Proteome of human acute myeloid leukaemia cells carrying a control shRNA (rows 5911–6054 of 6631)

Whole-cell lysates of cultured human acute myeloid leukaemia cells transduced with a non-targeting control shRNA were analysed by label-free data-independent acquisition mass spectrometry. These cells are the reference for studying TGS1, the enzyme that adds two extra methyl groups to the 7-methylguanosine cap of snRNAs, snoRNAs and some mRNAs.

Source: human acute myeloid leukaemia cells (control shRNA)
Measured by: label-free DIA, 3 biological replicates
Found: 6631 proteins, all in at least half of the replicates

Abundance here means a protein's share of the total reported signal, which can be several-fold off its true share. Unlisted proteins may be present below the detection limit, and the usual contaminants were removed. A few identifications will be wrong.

| rank | gene | description | share (ppm) | detected in |
| --- | --- | --- | --- | --- |
| 5911 | DHDDS | Dehydrodolichyl diphosphate synthase complex subunit DHDDS | 3.7 | 3/3 |
| 5912 | DMD/UTRN | Dystrophin | 3.7 | 3/3 |
| 5913 | ABHD17A | Alpha/beta hydrolase domain-containing protein 17A | 3.7 | 3/3 |
| 5914 | VAMP3 | Vesicle-associated membrane protein 3 | 3.7 | 3/3 |
| 5915 | AKAP10 | A-kinase anchor protein 10, mitochondrial | 3.7 | 3/3 |
| 5916 | AMBRA1 | Activating molecule in BECN1-regulated autophagy protein 1 | 3.7 | 3/3 |
| 5917 | KBTBD4 | Kelch repeat and BTB domain-containing protein 4 | 3.7 | 3/3 |
| 5918 | PIGO | GPI ethanolamine phosphate transferase 3, catalytic subunit | 3.7 | 3/3 |
| 5919 | DNAJC1 | DnaJ homolog subfamily C member 1 | 3.7 | 3/3 |
| 5920 | PPM1E | Protein phosphatase 1E | 3.7 | 3/3 |
| 5921 | RAD9A | Cell cycle checkpoint control protein RAD9A | 3.7 | 3/3 |
| 5922 | RTKN | Rhotekin | 3.7 | 3/3 |
| 5923 | FMNL3/FMNL2 | Formin-like protein 3 | 3.7 | 3/3 |
| 5924 | CDYL | Chromodomain Y-like protein | 3.7 | 3/3 |
| 5925 | TTC28 | Tetratricopeptide repeat protein 28 | 3.7 | 3/3 |
| 5926 | YY1AP1 | YY1-associated protein 1 | 3.7 | 2/3 |
| 5927 | ZNF627 | Zinc finger protein 627 | 3.7 | 3/3 |
| 5928 | NPRL3 | GATOR1 complex protein NPRL3 | 3.7 | 3/3 |
| 5929 | MAPKAPK5 | MAP kinase-activated protein kinase 5 | 3.7 | 3/3 |
| 5930 | PUS10 | tRNA pseudouridine synthase Pus10 | 3.7 | 3/3 |
| 5931 | ZNHIT6 | Box C/D snoRNA protein 1 | 3.7 | 3/3 |
| 5932 | DCUN1D3 | DCN1-like protein 3 | 3.6 | 3/3 |
| 5933 | PDE4DIP | Myomegalin | 3.6 | 3/3 |
| 5934 | MON1B | Vacuolar fusion protein MON1 homolog B | 3.6 | 3/3 |
| 5935 | RBM24/RBM38 | RNA-binding protein 24 | 3.6 | 3/3 |
| 5936 | HSPBAP1 | HSPB1-associated protein 1 | 3.6 | 3/3 |
| 5937 | TNRC6C | Trinucleotide repeat-containing gene 6C protein | 3.6 | 3/3 |
| 5938 | RAB12 | Ras-related protein Rab-12 | 3.6 | 3/3 |
| 5939 | ADGRE2 | Adhesion G protein-coupled receptor E2 | 3.6 | 3/3 |
| 5940 | NPRL2 | GATOR1 complex protein NPRL2 | 3.6 | 3/3 |
| 5941 | CMIP | C-Maf-inducing protein | 3.6 | 3/3 |
| 5942 | COL2A1 | Collagen alpha-1(II) chain | 3.6 | 3/3 |
| 5943 | FUCA2 | Plasma alpha-L-fucosidase | 3.6 | 3/3 |
| 5944 | ADA2 | Adenosine deaminase 2 | 3.6 | 3/3 |
| 5945 | UBAC1 | Ubiquitin-associated domain-containing protein 1 | 3.6 | 3/3 |
| 5946 | RIT1 | GTP-binding protein Rit1 | 3.6 | 3/3 |
| 5947 | TOP3A | DNA topoisomerase 3-alpha | 3.6 | 3/3 |
| 5948 | LGALS12 | Galectin-12 | 3.6 | 3/3 |
| 5949 | COG2 | Conserved oligomeric Golgi complex subunit 2 | 3.6 | 3/3 |
| 5950 | SLC25A30 | Kidney mitochondrial carrier protein 1 | 3.6 | 3/3 |
| 5951 | HAUS2 | HAUS augmin-like complex subunit 2 | 3.6 | 3/3 |
| 5952 | DPY19L1 | Protein C-mannosyl-transferase DPY19L1 | 3.6 | 3/3 |
| 5953 | FGL2 | Fibroleukin | 3.6 | 2/3 |
| 5954 | CDC25C | M-phase inducer phosphatase 3 | 3.6 | 3/3 |
| 5955 | WWC2 | Protein WWC2 | 3.6 | 3/3 |
| 5956 | DOP1B | Protein DOP1B | 3.6 | 3/3 |
| 5957 | MTCL2 | Microtubule cross-linking factor 2 | 3.6 | 3/3 |
| 5958 | HPS5 | BLOC-2 complex member HPS5 | 3.6 | 3/3 |
| 5959 | HDAC7 | Histone deacetylase 7 | 3.6 | 3/3 |
| 5960 | ABAT | 4-aminobutyrate aminotransferase, mitochondrial | 3.5 | 3/3 |
| 5961 | APH1A | Gamma-secretase subunit APH-1A | 3.5 | 3/3 |
| 5962 | GMPR | GMP reductase 1 | 3.5 | 3/3 |
| 5963 | NIBAN1 | Protein Niban 1 | 3.5 | 3/3 |
| 5964 | HMGXB4 | HMG domain-containing protein 4 | 3.5 | 3/3 |
| 5965 | P2RY2 | P2Y purinoceptor 2 | 3.5 | 3/3 |
| 5966 | AFF1 | AF4/FMR2 family member 1 | 3.5 | 3/3 |
| 5967 | TRMT13 | tRNA:m(4)X modification enzyme TRM13 homolog | 3.5 | 3/3 |
| 5968 | FRA10AC1 | Protein FRA10AC1 | 3.5 | 3/3 |
| 5969 | FEM1B | Protein fem-1 homolog B | 3.5 | 3/3 |
| 5970 | WDR20 | WD repeat-containing protein 20 | 3.5 | 3/3 |
| 5971 | NACC1 | Nucleus accumbens-associated protein 1 | 3.5 | 3/3 |
| 5972 | NFXL1 | NF-X1-type zinc finger protein NFXL1 | 3.5 | 3/3 |
| 5973 | JMY | Junction-mediating and -regulatory protein | 3.5 | 3/3 |
| 5974 | SLC16A7 | Monocarboxylate transporter 2 | 3.5 | 3/3 |
| 5975 | ENTPD5 | Nucleoside diphosphate phosphatase ENTPD5 | 3.5 | 3/3 |
| 5976 | UPF3A | Regulator of nonsense transcripts 3A | 3.5 | 3/3 |
| 5977 | HOOK2 | Protein Hook homolog 2 | 3.5 | 3/3 |
| 5978 | SMPD2 | Sphingomyelin phosphodiesterase 2 | 3.5 | 3/3 |
| 5979 | RAD18 | E3 ubiquitin-protein ligase RAD18 | 3.5 | 3/3 |
| 5980 | RGP1 | RAB6A-GEF complex partner protein 2 | 3.5 | 3/3 |
| 5981 | CPEB3 | Cytoplasmic polyadenylation element-binding protein 3 | 3.5 | 3/3 |
| 5982 | IQGAP3 | Ras GTPase-activating-like protein IQGAP3 | 3.5 | 3/3 |
| 5983 | FAS | Tumor necrosis factor receptor superfamily member 6 | 3.5 | 3/3 |
| 5984 | TAOK2 | Serine/threonine-protein kinase TAO2 | 3.5 | 3/3 |
| 5985 | RXRB | Retinoic acid receptor RXR-beta | 3.4 | 3/3 |
| 5986 | MTERF4 | Transcription termination factor 4, mitochondrial | 3.4 | 3/3 |
| 5987 | ACCS | 1-aminocyclopropane-1-carboxylate synthase-like protein 1 | 3.4 | 3/3 |
| 5988 | GBP7/GBP4 | Guanylate-binding protein 7 | 3.4 | 3/3 |
| 5989 | WDR45 | WD repeat domain phosphoinositide-interacting protein 4 | 3.4 | 3/3 |
| 5990 | KIAA1191 | Putative monooxygenase p33MONOX | 3.4 | 3/3 |
| 5991 | SNX18 | Sorting nexin-18 | 3.4 | 3/3 |
| 5992 | PHF14 | PHD finger protein 14 | 3.4 | 3/3 |
| 5993 | SLC7A6 | Y+L amino acid transporter 2 | 3.4 | 3/3 |
| 5994 | FBLN1 | Fibulin-1 | 3.4 | 3/3 |
| 5995 | WRAP53 | Telomerase Cajal body protein 1 | 3.4 | 3/3 |
| 5996 | ZNF516 | Zinc finger protein 516 | 3.4 | 3/3 |
| 5997 | TAPT1 | Transmembrane anterior posterior transformation protein 1 homolog | 3.4 | 3/3 |
| 5998 | ANKRD50 | Ankyrin repeat domain-containing protein 50 | 3.4 | 3/3 |
| 5999 | DHRS13 | Dehydrogenase/reductase SDR family member 13 | 3.4 | 3/3 |
| 6000 | MBTPS2 | Membrane-bound transcription factor site-2 protease | 3.4 | 3/3 |
| 6001 | BSCL2 | Seipin | 3.4 | 3/3 |
| 6002 | ZMIZ2 | Zinc finger MIZ domain-containing protein 2 | 3.4 | 3/3 |
| 6003 | ACTR5 | Actin-related protein 5 | 3.4 | 3/3 |
| 6004 | RBSN | Rabenosyn-5 | 3.4 | 3/3 |
| 6005 | TXNIP | Thioredoxin-interacting protein | 3.4 | 3/3 |
| 6006 | INTS12 | Integrator complex subunit 12 | 3.4 | 3/3 |
| 6007 | ZNF22 | Zinc finger protein 22 | 3.3 | 3/3 |
| 6008 | YAE1 | Protein YAE1 homolog | 3.3 | 3/3 |
| 6009 | FAM89A | Protein FAM89A | 3.3 | 3/3 |
| 6010 | TANGO6 | Transport and Golgi organization protein 6 homolog | 3.3 | 3/3 |
| 6011 | R3HDM2 | R3H domain-containing protein 2 | 3.3 | 3/3 |
| 6012 | NCF2 | Neutrophil cytosol factor 2 | 3.3 | 3/3 |
| 6013 | DDX19B | ATP-dependent RNA helicase DDX19B | 3.3 | 3/3 |
| 6014 | IL1B | Interleukin-1 beta | 3.3 | 3/3 |
| 6015 | PACS2 | Phosphofurin acidic cluster sorting protein 2 | 3.3 | 3/3 |
| 6016 | NLRX1 | NLR family member X1 | 3.3 | 3/3 |
| 6017 | JUP/CTNNB1 | Junction plakoglobin | 3.3 | 3/3 |
| 6018 | GGNBP2 | Gametogenetin-binding protein 2 | 3.3 | 3/3 |
| 6019 | ZER1 | Protein zer-1 homolog | 3.3 | 3/3 |
| 6020 | FAAP100 | Fanconi anemia core complex-associated protein 100 | 3.3 | 3/3 |
| 6021 | SLITRK5 | SLIT and NTRK-like protein 5 | 3.3 | 3/3 |
| 6022 | APOBEC3F | DNA dC->dU-editing enzyme APOBEC-3F | 3.3 | 3/3 |
| 6023 | GLB1L2 | Beta-galactosidase-1-like protein 2 | 3.3 | 3/3 |
| 6024 | ZNF696 | Zinc finger protein 696 | 3.3 | 3/3 |
| 6025 | ARL15 | ADP-ribosylation factor-like protein 15 | 3.3 | 3/3 |
| 6026 | H1-0 | Histone H1.0 | 3.3 | 2/3 |
| 6027 | BLM | RecQ-like DNA helicase BLM | 3.3 | 3/3 |
| 6028 | MARCKS | Myristoylated alanine-rich C-kinase substrate | 3.3 | 3/3 |
| 6029 | PLEKHM2 | Pleckstrin homology domain-containing family M member 2 | 3.3 | 3/3 |
| 6030 | UBQLN4 | Ubiquilin-4 | 3.3 | 3/3 |
| 6031 | SPI1 | Transcription factor PU.1 | 3.3 | 3/3 |
| 6032 | SCD5 | Stearoyl-CoA desaturase 5 | 3.2 | 3/3 |
| 6033 | KDM1B | Lysine-specific histone demethylase 2 | 3.2 | 3/3 |
| 6034 | AKT1S1 | Proline-rich AKT1 substrate 1 | 3.2 | 3/3 |
| 6035 | DISC1 | Disrupted in schizophrenia 1 protein | 3.2 | 3/3 |
| 6036 | CHMP5 | Charged multivesicular body protein 5 | 3.2 | 3/3 |
| 6037 | BAG4 | BAG family molecular chaperone regulator 4 | 3.2 | 3/3 |
| 6038 | RBMS1 | RNA-binding motif, single-stranded-interacting protein 1 | 3.2 | 3/3 |
| 6039 | ADD2 | Beta-adducin | 3.2 | 3/3 |
| 6040 | JMJD7 | Bifunctional peptidase and (3S)-lysyl hydroxylase JMJD7 | 3.2 | 3/3 |
| 6041 | NF1 | Neurofibromin | 3.2 | 3/3 |
| 6042 | HACD2 | Very-long-chain (3R)-3-hydroxyacyl-CoA dehydratase 2 | 3.2 | 3/3 |
| 6043 | ADRB2 | Beta-2 adrenergic receptor | 3.2 | 3/3 |
| 6044 | HSH2D | Hematopoietic SH2 domain-containing protein | 3.2 | 3/3 |
| 6045 | AMN1 | Protein AMN1 homolog | 3.2 | 3/3 |
| 6046 | ZNF672 | Zinc finger protein 672 | 3.2 | 3/3 |
| 6047 | XYLT2 | Xylosyltransferase 2 | 3.2 | 3/3 |
| 6048 | DDI1 | Protein DDI1 homolog 1 | 3.2 | 2/3 |
| 6049 | SEPTIN10 | Septin-10 | 3.2 | 3/3 |
| 6050 | RAB40C | Ras-related protein Rab-40C | 3.2 | 3/3 |
| 6051 | HMGN2 | Non-histone chromosomal protein HMG-17 | 3.2 | 3/3 |
| 6052 | STX11 | Syntaxin-11 | 3.2 | 3/3 |
| 6053 | ZNF143 | Zinc finger protein 143 | 3.2 | 3/3 |
| 6054 | SPOCK1 | Testican-1 | 3.2 | 3/3 |